# ogchi Alpha-1-acid glycoprotein, Gallus gallus

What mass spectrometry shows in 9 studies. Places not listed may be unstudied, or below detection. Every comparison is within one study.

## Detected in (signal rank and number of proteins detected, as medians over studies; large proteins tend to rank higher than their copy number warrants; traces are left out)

  blood plasma; #28 of 160 (1 study)
  midbrain; #170 of 5800 (1 study)
  skeletal muscle; #120 of 1000 (1 study)
  breast muscle; #240 of 840 (2 studies, 170 to 310)
  liver; #800 of 5300 (1 study)
  bursa of Fabricius (Gallus gallus with Reticuloendotheliosis virus); #3600 of 5600 (1 study)

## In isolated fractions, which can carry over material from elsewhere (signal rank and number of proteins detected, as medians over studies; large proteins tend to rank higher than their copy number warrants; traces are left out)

  egg yolk, extracellular vesicles; #31 of 490 (1 study)

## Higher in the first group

  severe necrotic enteritis vs control, in blood plasma of broiler chickens: 2.8-fold (n=9)

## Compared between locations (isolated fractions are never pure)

  migrasomes (collagen) vs cell body, in Gallus gallus embryo cells: 1.8-fold higher (n=3)
  migrasomes (trypsin) vs cell body, in Gallus gallus embryo cells: 1.6-fold higher (n=2)